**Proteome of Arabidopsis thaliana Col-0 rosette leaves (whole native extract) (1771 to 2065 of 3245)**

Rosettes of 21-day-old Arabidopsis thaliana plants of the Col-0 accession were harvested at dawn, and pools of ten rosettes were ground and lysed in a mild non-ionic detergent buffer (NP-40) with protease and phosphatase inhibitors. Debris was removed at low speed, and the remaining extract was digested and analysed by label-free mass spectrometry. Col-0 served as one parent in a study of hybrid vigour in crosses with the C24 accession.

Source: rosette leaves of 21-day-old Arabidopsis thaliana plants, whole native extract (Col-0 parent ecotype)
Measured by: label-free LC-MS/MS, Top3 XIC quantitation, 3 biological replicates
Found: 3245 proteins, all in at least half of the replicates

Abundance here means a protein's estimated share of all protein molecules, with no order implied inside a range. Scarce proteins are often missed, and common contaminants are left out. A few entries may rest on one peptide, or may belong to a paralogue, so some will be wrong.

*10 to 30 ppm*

| Gene name | Description |
| --- | --- |
| 4CLL7 | 4-coumarate--CoA ligase-like 7 |
| AARE | Acylamino-acid-releasing enzyme |
| ABC1K3 | Protein ACTIVITY OF BC1 COMPLEX KINASE 3, chloroplastic |
| ABCG22 | ABC transporter G family member 22 |
| ACA4 | Calcium-transporting ATPase 4, plasma membrane-type |
| ACT2 | Actin-2 |
| AGAL1 | Alpha-galactosidase 1 |
| AGD9 | Probable ADP-ribosylation factor GTPase-activating protein AGD9 |
| AK2 | Aspartokinase 2, chloroplastic |
| ALDH10A9 | Aminoaldehyde dehydrogenase ALDH10A9, peroxisomal |
| AP4M | AP-4 complex subunit mu |
| APF2 | Aspartyl protease family protein 2 |
| APP2 | Aminopeptidase P2 |
| APT3 | Adenine phosphoribosyltransferase 3 |
| ARC6 | Protein ACCUMULATION AND REPLICATION OF CHLOROPLASTS 6, chloroplastic |
| At1g06900 | Nardilysin-like |
| At1g14450 | NADH dehydrogenase [ubiquinone] 1 beta subcomplex subunit 3-B |
| At1g20050 | Probable 3-beta-hydroxysteroid-Delta(8),Delta(7)-isomerase |
| At1g31730 | AP-4 complex subunit epsilon |
| At1g48610 | Putative DNA-binding protein At1g48610 |
| At1g52360 | Coatomer subunit beta'-2 |
| At1g77060 | Carboxyvinyl-carboxyphosphonate phosphorylmutase, chloroplastic |
| At1g77710 | Ubiquitin-fold modifier 1 |
| At1g79010 | NADH dehydrogenase [ubiquinone] iron-sulfur protein 8-A, mitochondrial |
| At2g23090 | Uncharacterized protein At2g23090 |
| At2g34160 | Uncharacterized protein At2g34160 |
| At2g37500 | Arginine biosynthesis bifunctional protein ArgJ, chloroplastic |
| At2g39960 | Signal peptidase complex subunit 2 |
| At3g03100 | Probable NADH dehydrogenase [ubiquinone] 1 alpha subcomplex subunit 12 |
| At3g05730 | Defensin-like protein 205 |
| At3g13160 | Small ribosomal subunit protein mS79 (rPPR3b) |
| At4g26910 | Dihydrolipoyllysine-residue succinyltransferase component of 2-oxoglutarate dehydrogenase complex 2, mitochondrial |
| At4g27130 | Protein translation factor SUI1 homolog 1 |
| At5g01750 | Protein LURP-one-related 15 |
| At5g16450 | Putative 4-hydroxy-4-methyl-2-oxoglutarate aldolase 2 |
| At5g45950 | GDSL esterase/lipase At5g45950 |
| At5g56260 | Putative 4-hydroxy-4-methyl-2-oxoglutarate aldolase 3 |
| At5g58090 | Glucan endo-1,3-beta-glucosidase 6 |
| At5g65350 | Histone H3-like 5 |
| ATAB2 | Protein TAB2 homolog, chloroplastic |
| BCA5 | Beta carbonic anhydrase 5, chloroplastic |
| BCAT5 | Branched-chain-amino-acid aminotransferase 5, chloroplastic |
| BETAA-AD | Beta-adaptin-like protein A |
| BGAL1 | Beta-galactosidase 1 |
| BSK1 | Serine/threonine-protein kinase BSK1 |
| CALS12 | Callose synthase 12 |
| CAR10 | Protein C2-DOMAIN ABA-RELATED 10 |
| CB5LP | Cytochrome B5-like protein |
| CBL2 | Calcineurin B-like protein 2 |
| CCB1 | Protein COFACTOR ASSEMBLY OF COMPLEX C SUBUNIT B CCB1, chloroplastic |
| CDA1 | Cytidine deaminase 1 |
| CDI | Protein CDI |
| CDKA-1 | Cyclin-dependent kinase A-1 |
| CER26 | Protein ECERIFERUM 26 |
| CESA6 | Cellulose synthase A catalytic subunit 6 [UDP-forming] |
| CHI3 | Probable chalcone--flavanone isomerase 3 |
| CHMP1B | ESCRT-related protein CHMP1B |
| CHS | Chalcone synthase |
| CIPK26 | CBL-interacting serine/threonine-protein kinase 26 |
| CLASP | CLIP-associated protein |
| CLC-A | Chloride channel protein CLC-a |
| CLO | 110 kDa U5 small nuclear ribonucleoprotein component CLO |
| CLPD | Chaperone protein ClpD, chloroplastic |
| COG4 | Conserved oligomeric Golgi complex subunit 4 |
| COX6A | Cytochrome c oxidase subunit 6a, mitochondrial |
| CPK21 | Calcium-dependent protein kinase 21 |
| CPN60B3 | Chaperonin 60 subunit beta 3, chloroplastic |
| CRK9 | Putative cysteine-rich receptor-like protein kinase 9 |
| CRLK1 | Calcium/calmodulin-regulated receptor-like kinase 1 |
| CSP1 | Cold shock protein 1 |
| CSP3 | Cold shock domain-containing protein 3 |
| CXE4 | Probable carboxylesterase 4, mitochondrial |
| CXE7 | Probable carboxylesterase 7 |
| CYCLASE2 | Cyclase-like protein 2 |
| CYP20-1 | Peptidyl-prolyl cis-trans isomerase CYP20-1 |
| CYP98A3 | Cytochrome P450 98A3 |
| CYSD1 | Bifunctional L-3-cyanoalanine synthase/cysteine synthase D1 |
| DCL | Protein DCL homolog, chloroplastic |
| DCP5 | Protein decapping 5 |
| DUT | Deoxyuridine 5'-triphosphate nucleotidohydrolase |
| E1-BETA-2 | Pyruvate dehydrogenase E1 component subunit beta-3, chloroplastic |
| ECI2 | Enoyl-CoA delta isomerase 2, peroxisomal |
| EGY1 | Probable zinc metalloprotease EGY1, chloroplastic |
| EIF(ISO)4E | Eukaryotic translation initiation factor isoform 4E |
| EIF4E1 | Eukaryotic translation initiation factor 4E-1 |
| ENODL13 | Early nodulin-like protein 13 |
| ERD3 | Probable methyltransferase PMT21 |
| ERD7 | Protein EARLY-RESPONSIVE TO DEHYDRATION 7, chloroplastic |
| ERDJ3B | DnaJ protein ERDJ3B |
| EXLA1 | Expansin-like A1 |
| EXO70A1 | Exocyst complex component EXO70A1 |
| FAHD1 | Oxaloacetate tautomerase FAHD1, mitochondrial |
| FAX2 | Protein FATTY ACID EXPORT 2, chloroplastic |
| FHY1 | Flavin mononucleotide hydrolase 1, chloroplatic |
| FIGL1 | ATPase family AAA domain-containing protein FIGL1 |
| FKBP15-1 | Peptidyl-prolyl cis-trans isomerase FKBP15-1 |
| FKBP16-1 | Peptidyl-prolyl cis-trans isomerase FKBP16-1, chloroplastic |
| FLN1 | Fructokinase-like 1, chloroplastic |
| FOLD4 | Bifunctional protein FolD 4, chloroplastic |
| FPS1 | Farnesyl pyrophosphate synthase 1, mitochondrial |
| FZL | Probable transmembrane GTPase FZO-like, chloroplastic |
| GAMMA-ADR | AP-1 complex subunit gamma-1 |
| GAPC1 | Glyceraldehyde-3-phosphate dehydrogenase GAPC1, cytosolic |
| GASA4 | Gibberellin-regulated protein 4 |
| GAUT8 | Galacturonosyltransferase 8 |
| GGCT2;3 | Gamma-glutamylcyclotransferase 2-3 |
| GLL22 | GDSL esterase/lipase 22 |
| GLN1-3 | Glutamine synthetase cytosolic isozyme 1-3 |
| GLX2-2 | Hydroxyacylglutathione hydrolase cytoplasmic |
| GPAT4 | Glycerol-3-phosphate 2-O-acyltransferase 4 |
| GRXC5 | Glutaredoxin-C5, chloroplastic |
| GYRBM | DNA gyrase subunit B, mitochondrial |
| HDT2 | Histone deacetylase HDT2 |
| HEXO1 | Beta-hexosaminidase 1 |
| HIR2 | Hypersensitive-induced response protein 2 |
| HISN2 | Histidine biosynthesis bifunctional protein hisIE, chloroplastic |
| HISN6B | Histidinol-phosphate aminotransferase 2, chloroplastic |
| HMGS | Hydroxymethylglutaryl-CoA synthase |
| HSP90-3 | Heat shock protein 90-3 |
| IDH2 | Isocitrate dehydrogenase [NAD] regulatory subunit 2, mitochondrial |
| IF3-4 | Translation initiation factor IF3-4, chloroplastic |
| IGMT4 | Indole glucosinolate O-methyltransferase 4 |
| IPMS1 | 2-isopropylmalate synthase 1, chloroplastic |
| ISE2 | DExH-box ATP-dependent RNA helicase DExH15 chloroplastic |
| ISU1 | Iron-sulfur cluster assembly protein 1 |
| ITPK1 | Inositol-tetrakisphosphate 1-kinase 1 |
| KDSA1 | 2-dehydro-3-deoxyphosphooctonate aldolase 1 |
| LACS2 | Long chain acyl-CoA synthetase 2 |
| LACS8 | Long chain acyl-CoA synthetase 8 |
| LARP6B | La-related protein 6B |
| LEC | Lectin-like protein LEC |
| LOG8 | Cytokinin riboside 5'-monophosphate phosphoribohydrolase LOG8 |
| LSM5 | Sm-like protein LSM5 |
| LTPG31 | Non-specific lipid transfer protein GPI-anchored 31 |
| LYM2 | LysM domain-containing GPI-anchored protein 2 |
| MBF1B | Multiprotein-bridging factor 1b |
| MPC4 | Mitochondrial pyruvate carrier 4 |
| MPK4 | Mitogen-activated protein kinase 4 |
| MRS2-11 | Magnesium transporter MRS2-11, chloroplastic |
| MSSP1 | Monosaccharide-sensing protein 1 |
| MTERF4 | Transcription termination factor MTERF4, chloroplastic |
| NAS4 | Probable nicotianamine synthase 4 |
| NCA1 | Protein NCA1 |
| ndhO | NAD(P)H-quinone oxidoreductase subunit O, chloroplastic |
| NIFU1 | NifU-like protein 1, chloroplastic |
| NTRC | NADPH-dependent thioredoxin reductase 3 |
| OEP37 | Outer envelope pore protein 37, chloroplastic |
| OPR3 | 12-oxophytodienoate reductase 3 |
| ORP3B | Oxysterol-binding protein-related protein 3B |
| OVA5 | Lysine--tRNA ligase, chloroplastic/mitochondrial |
| P2 | NADP-dependent alkenal double bond reductase P2 |
| PAA2 | Proteasome subunit alpha type-6-B |
| PAE1 | Proteasome subunit alpha type-5-A |
| PBD1 | Proteasome subunit beta type-2-A |
| PBD2 | Proteasome subunit beta type-2-B |
| PDAT1 | Phospholipid:diacylglycerol acyltransferase 1 |
| PDF1A | Peptide deformylase 1A, chloroplastic/mitochondrial |
| PDH-E1 BETA | Pyruvate dehydrogenase E1 component subunit beta-2, chloroplastic |
| PDIL2-2 | Protein disulfide-isomerase like 2-2 |
| PDIL5-2 | Protein disulfide-isomerase 5-2 |
| PER31 | Peroxidase 31 |
| PEX14 | Peroxisomal membrane protein PEX14 |
| PFD3 | Prefoldin subunit 3 |
| PFK1 | ATP-dependent 6-phosphofructokinase 1 |
| PH1 | Pleckstrin homology domain-containing protein 1 |
| PKP3 | Plastidial pyruvate kinase 3, chloroplastic |
| PME1 | Pectinesterase 1 |
| PNSB3 | Photosynthetic NDH subunit of subcomplex B 3, chloroplastic |
| PPT1 | Phosphoenolpyruvate/phosphate translocator 1, chloroplastic |
| PRA1B1 | PRA1 family protein B1 |
| PSB28 | Photosystem II reaction center PSB28 protein, chloroplastic |
| PSD3 | Phosphatidylserine decarboxylase proenzyme 3 |
| PSL4 | Glucosidase 2 subunit beta |
| PTAC12 | Protein PLASTID TRANSCRIPTIONALLY ACTIVE 12, chloroplastic |
| PUR2 | Phosphoribosylamine--glycine ligase, chloroplastic |
| PUX4 | Plant UBX domain-containing protein 4 |
| RABA2C | Ras-related protein RABA2c |
| RABD2A | Ras-related protein RABD2a |
| RABG3F | Ras-related protein RABG3f |
| RANBP1B | Ran-binding protein 1 homolog b |
| RE | Protein RETICULATA, chloroplastic |
| RER1B | Protein RER1B |
| RH37 | DEAD-box ATP-dependent RNA helicase 37 |
| RIBA2 | Monofunctional riboflavin biosynthesis protein RIBA 2, chloroplastic |
| RKL1 | Probable inactive receptor kinase At1g48480 |
| RNS2 | Ribonuclease 2 |
| RNU1 | U1 small nuclear ribonucleoprotein 70 kDa |
| RPI2 | Probable ribose-5-phosphate isomerase 2 |
| RPL26B | Large ribosomal subunit protein uL24y |
| RPL8C | Large ribosomal subunit protein uL2x |
| RPN8A | 26S proteasome non-ATPase regulatory subunit 7 homolog A |
| RPP1B | Large ribosomal subunit protein P1z |
| RPS21C | Small ribosomal subunit protein eS21y |
| RPS23B | Small ribosomal subunit protein uS12y |
| RPS26A | Small ribosomal subunit protein eS26y |
| RPS26B | Small ribosomal subunit protein eS26z |
| RPS5A | Small ribosomal subunit protein uS7z |
| RPT4B | 26S proteasome regulatory subunit S10B homolog B |
| RS31 | Serine/arginine-rich splicing factor RS31 |
| RUB1 | Ubiquitin-NEDD8-like protein RUB1 |
| SAP130B | Spliceosome-associated protein 130 B |
| SBE2.1 | 1,4-alpha-glucan-branching enzyme 2-1, chloroplastic/amyloplastic |
| SDF2 | Stromal cell-derived factor 2-like protein |
| SDH7B | Succinate dehydrogenase subunit 7B, mitochondrial |
| SEC8 | Exocyst complex component SEC8 |
| SGPP | Haloacid dehalogenase-like hydrolase domain-containing protein Sgpp |
| SNF4 | Sucrose nonfermenting 4-like protein |
| SPS4 | Sucrose-phosphate synthase 4 |
| SQD2 | Sulfoquinovosyl transferase SQD2 |
| SS2 | Starch synthase 2, chloroplastic/amyloplastic |
| SS3 | Starch synthase 3, chloroplastic/amyloplastic |
| SSU3 | 3-isopropylmalate dehydratase small subunit 3 |
| SUMO1 | Small ubiquitin-related modifier 1 |
| SYP22 | Syntaxin-22 |
| TAAC | Thylakoid ADP,ATP carrier protein, chloroplastic |
| TIC20-II | Protein TIC 20-II, chloroplastic |
| TIM10 | Mitochondrial import inner membrane translocase subunit TIM10 |
| TIM9 | Mitochondrial import inner membrane translocase subunit TIM9 |
| TMN11 | Transmembrane 9 superfamily member 11 |
| TMN2 | Transmembrane 9 superfamily member 2 |
| TMN3 | Transmembrane 9 superfamily member 3 |
| TMN8 | Transmembrane 9 superfamily member 8 |
| TOC34 | Translocase of chloroplast 34, chloroplastic |
| TOM2A | Tobamovirus multiplication protein 2A |
| TPR4 | Topless-related protein 4 |
| TPS7 | Probable alpha,alpha-trehalose-phosphate synthase [UDP-forming] 7 |
| TRM112A | Multifunctional methyltransferase subunit TRM112 homolog A |
| TRX5 | Thioredoxin H5 |
| U2AF65A | Splicing factor U2af large subunit A |
| U2B'' | U2 small nuclear ribonucleoprotein B'' |
| UBC35 | Ubiquitin-conjugating enzyme E2 35 |
| UGGT | UDP-glucose:glycoprotein glucosyltransferase |
| UPF1 | Regulator of nonsense transcripts 1 homolog |
| VDAC4 | Mitochondrial outer membrane protein porin 4 |
| WCRKC1 | Thioredoxin-like 3-1, chloroplastic |
| WDL4 | Protein WVD2-like 4 |
| WHY1 | Single-stranded DNA-binding protein WHY1, chloroplastic |
| XK1 | D-ribulose kinase |
| XPO1 | Protein EXPORTIN 1A |
| XTH24 | Xyloglucan endotransglucosylase/hydrolase protein 24 |
| XTH9 | Xyloglucan endotransglucosylase/hydrolase protein 9 |
| XXT2 | Xyloglucan 6-xylosyltransferase 2 |
| YBEY | Endoribonuclease YBEY, chloroplastic |
| YKT61 | VAMP-like protein YKT61 |

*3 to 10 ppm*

| Gene | Description |
| --- | --- |
| ACP3 | Acyl carrier protein 3, chloroplastic |
| ACX3 | Acyl-coenzyme A oxidase 3, peroxisomal |
| AGAL3 | Alpha-galactosidase 3 |
| AIG2LB | AIG2-like protein B |
| ALA3 | Phospholipid-transporting ATPase 3 |
| At1g03400 | 1-aminocyclopropane-1-carboxylate oxidase homolog 4 |
| At2g30620 | Histone H1.2 |
| At3g13560 | Glucan endo-1,3-beta-glucosidase 4 |
| At3g23300 | Probable methyltransferase PMT1 |
| At4g24780 | Probable pectate lyase 18 |
| At4g34215 | Probable carbohydrate esterase At4g34215 |
| At5g47570 | NADH dehydrogenase [ubiquinone] 1 beta subcomplex subunit 8, mitochondrial |
| COB | Protein COBRA |
| CSN3 | COP9 signalosome complex subunit 3 |
| D14 | Strigolactone esterase D14 |
| FACT | Fatty alcohol:caffeoyl-CoA acyltransferase |
| FLR1 | Leucine-rich repeat protein FLOR 1 |
| FPS2 | Farnesyl pyrophosphate synthase 2 |
| FTSHI4 | Probable inactive ATP-dependent zinc metalloprotease FTSHI 4, chloroplastic |
| HLB1 | Protein HLB1 |
| KING1 | SNF1-related protein kinase regulatory subunit gamma-1 |
| MURE | UDP-N-acetylmuramoyl-L-alanyl-D-glutamate--2,6-diaminopimelate ligase MurE homolog, chloroplastic |
| NOP5-1 | Probable nucleolar protein 5-1 |
| NRPB2 | DNA-directed RNA polymerase II subunit 2 |
| NTR2 | Thioredoxin reductase 2 |
| OST1A | Dolichyl-diphosphooligosaccharide--protein glycosyltransferase subunit 1A |
| PAD2 | Proteasome subunit alpha type-7-B |
| PAPP5 | Serine/threonine-protein phosphatase 5 |
| PCMP-H29 | Pentatricopeptide repeat-containing protein At2g41080 |
| PDIL1-6 | Protein disulfide isomerase-like 1-6 |
| PIRL4 | Plant intracellular Ras-group-related LRR protein 4 |
| PSY1 | Phytoene synthase 1, chloroplastic |
| PURA1 | Transcription factor Pur-alpha 1 |
| RANBP1C | Ran-binding protein 1 homolog c |
| RD21B | Probable cysteine protease RD21B |
| RHM3 | Trifunctional UDP-glucose 4,6-dehydratase/UDP-4-keto-6-deoxy-D-glucose 3,5-epimerase/UDP-4-keto-L-rhamnose-reductase RHM3 |
| RIN1 | RuvB-like protein 1 |
| RPL18AD | Large ribosomal subunit protein eL20w |
| RPL30C | Large ribosomal subunit protein eL30x |
| SDH4 | Succinate dehydrogenase subunit 4, mitochondrial |
| SEC6 | Exocyst complex component SEC6 |
| SPS2 | Solanesyl diphosphate synthase 2, chloroplastic |
| SRK2D | Serine/threonine-protein kinase SRK2D |
| SS4 | Probable starch synthase 4, chloroplastic/amyloplastic |
| TIC21 | Protein TIC 21, chloroplastic |
| TMN12 | Transmembrane 9 superfamily member 12 |
| TRX2 | Thioredoxin H2 |
| UBC1 | Ubiquitin-conjugating enzyme E2 1 |
| VTE4 | Tocopherol O-methyltransferase, chloroplastic |
| VTE6 | Protein VTE6, chloroplastic |
| Y14 | RNA-binding protein Y14 |